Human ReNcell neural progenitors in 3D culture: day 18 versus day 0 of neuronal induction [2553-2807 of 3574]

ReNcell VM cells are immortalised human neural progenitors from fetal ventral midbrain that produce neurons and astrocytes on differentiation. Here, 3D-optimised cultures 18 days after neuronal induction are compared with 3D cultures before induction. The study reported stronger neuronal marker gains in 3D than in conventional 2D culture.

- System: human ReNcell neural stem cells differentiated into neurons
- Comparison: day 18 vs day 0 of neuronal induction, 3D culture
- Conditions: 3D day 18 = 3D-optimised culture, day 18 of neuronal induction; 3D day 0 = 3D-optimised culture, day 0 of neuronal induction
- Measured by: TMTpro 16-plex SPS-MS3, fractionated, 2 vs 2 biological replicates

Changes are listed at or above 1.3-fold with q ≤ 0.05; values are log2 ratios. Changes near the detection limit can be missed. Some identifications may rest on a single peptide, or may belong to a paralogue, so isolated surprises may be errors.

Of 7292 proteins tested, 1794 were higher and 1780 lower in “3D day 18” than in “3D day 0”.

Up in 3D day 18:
Centrosomal protein of 55 kDa (CEP55): +0.6, 2/2 agree; Mitochondrial import inner membrane translocase subunit Tim22 (TIMM22): +0.6, 2/2 agree; WASH complex subunit 4 (WASHC4): +0.6, 2/2 agree; AP-2 complex subunit mu (AP2M1): +0.6, 2/2 agree; Butyrophilin subfamily 3 member A3 (BTN3A3): +0.6, 2/2 agree; Selenocysteine-specific elongation factor (EEFSEC): +0.6, 2/2 agree; Peroxisomal membrane protein 2 (PXMP2): +0.6, 2/2 agree; Translocator protein (TSPO): +0.6, 2/2 agree; AP-5 complex subunit sigma-1 (AP5S1): +0.6, 2/2 agree; Ganglioside-induced differentiation-associated protein 2 (GDAP2): +0.6, 2/2 agree; Mannosyl-oligosaccharide 1,2-alpha-mannosidase IB (MAN1A2): +0.6, 2/2 agree; Actin maturation protease (ACTMAP): +0.6, 2/2 agree.
Methylmalonic aciduria type A protein, mitochondrial (MMAA): +0.6, 2/2 agree; Transcription factor E3 (TFE3): +0.6, 2/2 agree; Ankyrin repeat and BTB/POZ domain-containing protein 2 (ABTB2): +0.6, 2/2 agree; Protein prenyltransferase alpha subunit repeat-containing protein 1 (PTAR1): +0.6, 2/2 agree; Leucine-zipper-like transcriptional regulator 1 (LZTR1): +0.6, 2/2 agree; Trafficking protein particle complex subunit 13 (TRAPPC13): +0.6, 2/2 agree; Poly [ADP-ribose] polymerase tankyrase-1 (TNKS): +0.6, 2/2 agree; Rho-related GTP-binding protein RhoC (RHOC): +0.6, 2/2 agree; FAS-associated factor 2 (FAF2): +0.6, 2/2 agree; Transportin-2 (TNPO2): +0.6, 2/2 agree; Sal-like protein 2 (SALL2): +0.6, 2/2 agree; DENN domain-containing protein 10 (DENND10): +0.6, 2/2 agree.
Proto-oncogene c-Rel (REL): +0.6, 2/2 agree; Segment polarity protein dishevelled homolog DVL-3 (DVL3): +0.6, 2/2 agree; Cytochrome b-c1 complex subunit 1, mitochondrial (UQCRC1): +0.6, 2/2 agree; Zinc finger FYVE domain-containing protein 21 (ZFYVE21): +0.6, 2/2 agree; Acyl-CoA-binding domain-containing protein 7 (ACBD7): +0.6, 2/2 agree; Helicase SRCAP (SRCAP): +0.6, 2/2 agree; Integrin beta-5 (ITGB5): +0.6, 2/2 agree; Neurogenic locus notch homolog protein 2 (NOTCH2): +0.6, 2/2 agree; Putative hydrolase DDAH2 (DDAH2): +0.6, 2/2 agree; Sorting nexin-14 (SNX14): +0.6, 2/2 agree; Latent-transforming growth factor beta-binding protein 3 (LTBP3): +0.6, 2/2 agree; Dual specificity protein phosphatase 19 (DUSP19): +0.6, 2/2 agree.
Vacuolar protein sorting-associated protein 52 homolog (VPS52): +0.6, 2/2 agree; Protein FAM3C (FAM3C): +0.6, 2/2 agree; Propionyl-CoA carboxylase beta chain, mitochondrial (PCCB): +0.6, 2/2 agree; Intraflagellar transport protein 80 homolog (IFT80): +0.6, 2/2 agree; Interferon-inducible double-stranded RNA-dependent protein kinase activator A (PRKRA): +0.6, 2/2 agree; FERM domain-containing protein 5 (FRMD5): +0.6, 2/2 agree; 3-oxoacyl-[acyl-carrier-protein] reductase (CBR4): +0.6, 2/2 agree; Superkiller complex protein 2 (SKIC2): +0.6, 2/2 agree; Guanine nucleotide exchange protein SMCR8 (SMCR8): +0.6, 2/2 agree; ER membrane protein complex subunit 1 (EMC1): +0.6, 2/2 agree; POU domain, class 3, transcription factor 2 (POU3F2): +0.6, 2/2 agree; SUN domain-containing protein 2 (SUN2): +0.6, 2/2 agree.
Heme A synthase COX15 (COX15): +0.6, 2/2 agree; Cilia- and flagella-associated protein 410 (CFAP410): +0.6, 2/2 agree; Extracellular sulfatase Sulf-2 (SULF2): +0.6, 2/2 agree; SH3 domain-binding protein 5-like (SH3BP5L): +0.6, 2/2 agree; Protein SCAI (SCAI): +0.6, 2/2 agree; Reticulon-4 (RTN4): +0.6, 2/2 agree; MAP kinase-activating death domain protein (MADD): +0.6, 2/2 agree; Transmembrane emp24 domain-containing protein 4 (TMED4): +0.6, 2/2 agree; Transmembrane protein 248 (TMEM248): +0.6, 2/2 agree; Probable bifunctional dTTP/UTP pyrophosphatase/methyltransferase protein (ASMTL): +0.6, 2/2 agree; Ubiquinone biosynthesis O-methyltransferase, mitochondrial (COQ3): +0.6, 2/2 agree; Septin-2 (SEPTIN2): +0.6, 2/2 agree.
Protein tweety homolog 3 (TTYH3): +0.6, 2/2 agree; Protein C3orf33 (C3orf33): +0.6, 2/2 agree; Guanine nucleotide-binding protein subunit beta-5 (GNB5): +0.6, 2/2 agree; Mitofusin-2 (MFN2): +0.6, 2/2 agree; Peroxisomal sarcosine oxidase (PIPOX): +0.6, 2/2 agree; Synaptotagmin-1 (SYT1): +0.6, 2/2 agree; Dynamin-3 (DNM3): +0.6, 2/2 agree; Enoyl-CoA hydratase, mitochondrial (ECHS1): +0.6, 2/2 agree; Septin-4 (SEPTIN4): +0.6, 2/2 agree; Anoctamin-6 (ANO6): +0.6, 2/2 agree; Rabenosyn-5 (RBSN): +0.6, 2/2 agree; Aspartate--tRNA ligase, cytoplasmic (DARS1): +0.6, 2/2 agree.
Protein O-mannosyl-transferase TMTC2 (TMTC2): +0.6, 2/2 agree; V-type proton ATPase subunit d 1 (ATP6V0D1): +0.6, 2/2 agree; Metal cation symporter ZIP14 (SLC39A14): +0.6, 2/2 agree; Chloride channel CLIC-like protein 1 (CLCC1): +0.6, 2/2 agree; Mitogen-activated protein kinase 7 (MAPK7): +0.6, 2/2 agree; Sorting nexin-15 (SNX15): +0.6, 2/2 agree; Apolipoprotein L2 (APOL2): +0.6, 2/2 agree; Nck-associated protein 1 (NCKAP1): +0.6, 2/2 agree; Inhibitor of nuclear factor kappa-B kinase subunit beta (IKBKB): +0.6, 2/2 agree; Acyl-coenzyme A thioesterase 9, mitochondrial (ACOT9): +0.6, 2/2 agree; TGF-beta receptor type-1 (TGFBR1): +0.6, 2/2 agree; HEAT repeat-containing protein 5A (HEATR5A): +0.6, 2/2 agree.
Protein SERAC1 (SERAC1): +0.6, 2/2 agree; Sorting nexin-33 (SNX33): +0.6, 2/2 agree; Constitutive coactivator of peroxisome proliferator-activated receptor gamma (FAM120B): +0.6, 2/2 agree; Xyloside xylosyltransferase 1 (XXYLT1): +0.6, 2/2 agree; Kinesin heavy chain isoform 5C (KIF5C): +0.6, 2/2 agree; GATOR2 complex protein WDR24 (WDR24): +0.6, 2/2 agree; Disintegrin and metalloproteinase domain-containing protein 17 (ADAM17): +0.6, 2/2 agree; Tubulin-specific chaperone cofactor E-like protein (TBCEL): +0.6, 2/2 agree; Cyclin-dependent kinase 16 (CDK16): +0.6, 2/2 agree; Splicing regulator ARVCF (ARVCF): +0.6, 2/2 agree; Membrane protein MLC1 (MLC1): +0.6, 2/2 agree; ER membrane protein complex subunit 3 (EMC3): +0.6, 2/2 agree.
Kinesin-like protein KIF21A (KIF21A): +0.6, 2/2 agree; Superkiller complex protein 3 (SKIC3): +0.6, 2/2 agree; Protein PALS2 (PALS2): +0.6, 2/2 agree; Rho-related GTP-binding protein RhoQ (RHOQ): +0.6, 2/2 agree; Leucine-rich repeat-containing protein 14 (LRRC14): +0.6, 2/2 agree; Large neutral amino acids transporter small subunit 1 (SLC7A5): +0.6, 2/2 agree; rRNA 2'-O-methyltransferase fibrillarin (FBL): +0.6, 2/2 agree; SH2B adapter protein 1 (SH2B1): +0.6, 2/2 agree; Centromere protein V (CENPV): +0.6, 2/2 agree; Ras-related C3 botulinum toxin substrate 1 (RAC1): +0.6, 2/2 agree; Protein FAM118B (FAM118B): +0.6, 2/2 agree; Cytosolic Fe-S cluster assembly factor NUBP2 (NUBP2): +0.6, 2/2 agree.
Ubiquitin-associated and SH3 domain-containing protein B (UBASH3B): +0.6, 2/2 agree; WD repeat-containing protein 19 (WDR19): +0.6, 2/2 agree; P2X purinoceptor 4 (P2RX4): +0.6, 2/2 agree; Cytoskeleton-associated protein 4 (CKAP4): +0.6, 2/2 agree; Numb-like protein (NUMBL): +0.6, 2/2 agree; Kinase suppressor of Ras 1 (KSR1): +0.6, 2/2 agree; Solute carrier family 15 member 4 (SLC15A4): +0.6, 2/2 agree; Annexin A6 (ANXA6): +0.6, 2/2 agree; Putative hydroxypyruvate isomerase (HYI): +0.6, 2/2 agree; BPI fold-containing family A member 3 (BPIFA3): +0.6, 2/2 agree; Transmembrane protein 184B (TMEM184B): +0.6, 2/2 agree; Glutamyl-tRNA(Gln) amidotransferase subunit C, mitochondrial (GATC): +0.6, 2/2 agree.
Hydroxymethylglutaryl-CoA lyase, mitochondrial (HMGCL): +0.6, 2/2 agree; N-acetylglucosamine-6-sulfatase (GNS): +0.6, 2/2 agree; Guanine nucleotide-binding protein G(i) subunit alpha-3 (GNAI3): +0.6, 2/2 agree; Isovaleryl-CoA dehydrogenase, mitochondrial (IVD): +0.6, 2/2 agree; Kelch-like protein 25 (KLHL25): +0.6, 2/2 agree; Grancalcin (GCA): +0.6, 2/2 agree; Protein pelota homolog (PELO): +0.6, 2/2 agree; Mucolipin-3 (MCOLN3): +0.6, 2/2 agree.

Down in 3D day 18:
E3 ubiquitin-protein ligase RNF126 (RNF126): -0.6, 2/2 agree; PHD finger protein 10 (PHF10): -0.6, 2/2 agree; Dimethyladenosine transferase 1, mitochondrial (TFB1M): -0.6, 2/2 agree; E3 ubiquitin-protein ligase TRIM13 (TRIM13): -0.6, 2/2 agree; Ashwin (C2orf49): -0.6, 2/2 agree; Myosin light chain 6B (MYL6B): -0.6, 2/2 agree; Transmembrane protein 181 (TMEM181): -0.6, 2/2 agree; Integrator complex subunit 9 (INTS9): -0.6, 2/2 agree; Protein ITPRID2 (ITPRID2): -0.6, 2/2 agree; Polyadenylate-binding protein-interacting protein 1 (PAIP1): -0.6, 2/2 agree; Cohesin subunit SA-2 (STAG2): -0.6, 2/2 agree; Phosphoglycerate kinase 1 (PGK1): -0.6, 2/2 agree; Mth938 domain-containing protein (AAMDC): -0.6, 2/2 agree.
Cytochrome c oxidase subunit 5A, mitochondrial (COX5A): -0.6, 2/2 agree; Hexokinase-2 (HK2): -0.6, 2/2 agree; U3 small nucleolar RNA-associated protein 25 homolog (UTP25): -0.6, 2/2 agree; Histone-lysine N-methyltransferase NSD2 (NSD2): -0.6, 2/2 agree; Neurobeachin-like protein 2 (NBEAL2): -0.6, 2/2 agree; Lysophosphatidic acid phosphatase type 6 (ACP6): -0.6, 2/2 agree; Aminoacyl tRNA synthase complex-interacting multifunctional protein 1 (AIMP1): -0.6, 2/2 agree; cAMP-dependent protein kinase type I-beta regulatory subunit (PRKAR1B): -0.6, 2/2 agree; DNA/RNA-binding protein KIN17 (KIN): -0.6, 2/2 agree; Mitotic checkpoint protein BUB3 (BUB3): -0.6, 2/2 agree; RNA-binding protein 12 (RBM12): -0.6, 2/2 agree; SCY1-like protein 2 (SCYL2): -0.6, 2/2 agree; Transcription factor Sp3 (SP3): -0.6, 2/2 agree.
Golgin subfamily A member 5 (GOLGA5): -0.6, 2/2 agree; X-ray repair cross-complementing protein 5 (XRCC5): -0.6, 2/2 agree; Alpha- and gamma-adaptin-binding protein p34 (AAGAB): -0.6, 2/2 agree; Serine/threonine-protein phosphatase 5 (PPP5C): -0.6, 2/2 agree; WD repeat-containing protein 62 (WDR62): -0.6, 2/2 agree; Copine-7 (CPNE7): -0.6, 2/2 agree; Palladin (PALLD): -0.6, 2/2 agree; Zinc finger protein 148 (ZNF148): -0.6, 2/2 agree; Protein enabled homolog (ENAH): -0.6, 2/2 agree; Cation-independent mannose-6-phosphate receptor (IGF2R): -0.6, 2/2 agree; Zinc finger protein 330 (ZNF330): -0.6, 2/2 agree; Large ribosomal subunit protein mL40 (MRPL40): -0.6, 2/2 agree; Host cell factor 1 (HCFC1): -0.6, 2/2 agree.
Proteasome inhibitor PI31 subunit (PSMF1): -0.6, 2/2 agree; B-cell CLL/lymphoma 9 protein (BCL9): -0.6, 2/2 agree; Microtubule-associated protein 4 (MAP4): -0.6, 2/2 agree; DNA-directed RNA polymerases I, II, and III subunit RPABC1 (POLR2E): -0.6, 2/2 agree; Double-strand break repair protein MRE11 (MRE11): -0.6, 2/2 agree; Transcription factor ETV6 (ETV6): -0.6, 2/2 agree; Protein S100-A16 (S100A16): -0.6, 2/2 agree; 5'-deoxynucleotidase HDDC2 (HDDC2): -0.6, 2/2 agree; Polyadenylate-binding protein 2 (PABPN1): -0.6, 2/2 agree; Eukaryotic translation initiation factor 3 subunit A (EIF3A): -0.6, 2/2 agree; Microtubule cross-linking factor 1 (MTCL1): -0.6, 2/2 agree; Dipeptidyl peptidase 3 (DPP3): -0.6, 2/2 agree; Transcriptional coactivator YAP1 (YAP1): -0.6, 2/2 agree.
Perilipin-3 (PLIN3): -0.6, 2/2 agree; S-adenosylmethionine decarboxylase proenzyme (AMD1): -0.6, 2/2 agree; Ankyrin repeat domain-containing protein 17 (ANKRD17): -0.6, 2/2 agree; Serpin B6 (SERPINB6): -0.6, 2/2 agree; Homeobox protein Meis1 (MEIS1): -0.6, 2/2 agree; Transcriptional repressor NF-X1 (NFX1): -0.6, 2/2 agree; Large ribosomal subunit protein uL10 (RPLP0): -0.6, 2/2 agree; Eukaryotic translation initiation factor 2A (EIF2A): -0.6, 2/2 agree; NudC domain-containing protein 3 (NUDCD3): -0.6, 2/2 agree; Autophagy-related protein 13 (ATG13): -0.6, 2/2 agree; GrpE protein homolog 1, mitochondrial (GRPEL1): -0.6, 2/2 agree; Genetic suppressor element 1 (GSE1): -0.6, 2/2 agree; Ubiquitin carboxyl-terminal hydrolase 10 (USP10): -0.6, 2/2 agree.
Small ribosomal subunit protein uS13 (RPS18): -0.6, 2/2 agree; CCR4-NOT transcription complex subunit 4 (CNOT4): -0.6, 2/2 agree; Apoptosis-inducing factor 1, mitochondrial (AIFM1): -0.6, 2/2 agree; Serine/threonine-protein kinase 10 (STK10): -0.6, 2/2 agree; AT-rich interactive domain-containing protein 1A (ARID1A): -0.6, 2/2 agree; Ribosome biogenesis protein NSA2 homolog (NSA2): -0.6, 2/2 agree; Eukaryotic translation initiation factor 3 subunit M (EIF3M): -0.6, 2/2 agree; Fizzy-related protein homolog (FZR1): -0.6, 2/2 agree; Proteasome subunit alpha type-5 (PSMA5): -0.6, 2/2 agree; Syntaxin-8 (STX8): -0.6, 2/2 agree; Ubiquitin-conjugating enzyme E2 B (UBE2B): -0.6, 2/2 agree; Amyloid-beta precursor protein (APP): -0.6, 2/2 agree; Death-associated protein 1 (DAP): -0.6, 2/2 agree.
Protein transport protein Sec24D (SEC24D): -0.6, 2/2 agree; Ubiquitin recognition factor in ER-associated degradation protein 1 (UFD1): -0.6, 2/2 agree; Bromodomain-containing protein 3 (BRD3): -0.6, 2/2 agree; Probable ATP-dependent RNA helicase DDX28 (DDX28): -0.6, 2/2 agree; Adhesion G protein-coupled receptor E5 (ADGRE5): -0.6, 2/2 agree; Omega-amidase NIT2 (NIT2): -0.6, 2/2 agree; DNA-directed RNA polymerase, mitochondrial (POLRMT): -0.6, 2/2 agree; Cytochrome c oxidase subunit 7A2-like, mitochondrial (COX7A2L): -0.6, 2/2 agree; Golgi phosphoprotein 3 (GOLPH3): -0.6, 2/2 agree; SH3 domain-containing protein 19 (SH3D19): -0.6, 2/2 agree; Protein Shroom2 (SHROOM2): -0.6, 2/2 agree; Isoamyl acetate-hydrolyzing esterase 1 homolog (IAH1): -0.6, 2/2 agree; 2-(3-amino-3-carboxypropyl)histidine synthase subunit 2 (DPH2): -0.6, 2/2 agree.
Cyclin-T1 (CCNT1): -0.6, 2/2 agree; Protein mago nashi homolog (MAGOH): -0.6, 2/2 agree; Coilin (COIL): -0.6, 2/2 agree; Cytochrome c oxidase subunit 7C, mitochondrial (COX7C): -0.6, 2/2 agree; Nuclear receptor subfamily 2 group F member 6 (NR2F6): -0.6, 2/2 agree; Eukaryotic translation initiation factor 3 subunit H (EIF3H): -0.6, 2/2 agree; Programmed cell death protein 4 (PDCD4): -0.6, 2/2 agree; Trans-Golgi network integral membrane protein 2 (TGOLN2): -0.5, 2/2 agree; DNA repair nuclease/redox regulator APEX1 (APEX1): -0.5, 2/2 agree; Amyloid protein-binding protein 2 (APPBP2): -0.5, 2/2 agree; Protein Spindly (SPDL1): -0.5, 2/2 agree; Cytochrome c oxidase assembly factor 3 homolog, mitochondrial (COA3): -0.5, 2/2 agree; Zinc finger matrin-type protein 3 (ZMAT3): -0.5, 2/2 agree.
Adenosine deaminase (ADA): -0.5, 2/2 agree; Kanadaptin (SLC4A1AP): -0.5, 2/2 agree; Small ribosomal subunit protein mS29 (DAP3): -0.5, 2/2 agree; Mitochondrial import inner membrane translocase subunit Tim23 (TIMM23): -0.5, 2/2 agree; CDKN2A-interacting protein (CDKN2AIP): -0.5, 2/2 agree; Ran guanine nucleotide release factor (RANGRF): -0.5, 2/2 agree; Ubiquitin-conjugating enzyme E2 D3 (UBE2D3): -0.5, 2/2 agree; Coiled-coil domain-containing protein 25 (CCDC25): -0.5, 2/2 agree; Leucine-rich repeat flightless-interacting protein 2 (LRRFIP2): -0.5, 2/2 agree; Telomeric repeat-binding factor 2-interacting protein 1 (TERF2IP): -0.5, 2/2 agree; Putative E3 ubiquitin-protein ligase UBR7 (UBR7): -0.5, 2/2 agree; Elongation factor 2 (EEF2): -0.5, 2/2 agree; Cleavage stimulation factor subunit 2 (CSTF2): -0.5, 2/2 agree.
DnaJ homolog subfamily C member 7 (DNAJC7): -0.5, 2/2 agree; E3 ubiquitin-protein ligase UHRF2 (UHRF2): -0.5, 2/2 agree; Nucleolar RNA helicase 2 (DDX21): -0.5, 2/2 agree; Tenascin (TNC): -0.5, 2/2 agree; Gamma-glutamylcyclotransferase (GGCT): -0.5, 2/2 agree; Large ribosomal subunit protein uL4 (RPL4): -0.5, 2/2 agree; Probable N-acetyltransferase 14 (NAT14): -0.5, 2/2 agree; PH domain leucine-rich repeat-containing protein phosphatase 1 (PHLPP1): -0.5, 2/2 agree; ATP-dependent RNA helicase DDX50 (DDX50): -0.5, 2/2 agree; Eukaryotic translation initiation factor 6 (EIF6): -0.5, 2/2 agree.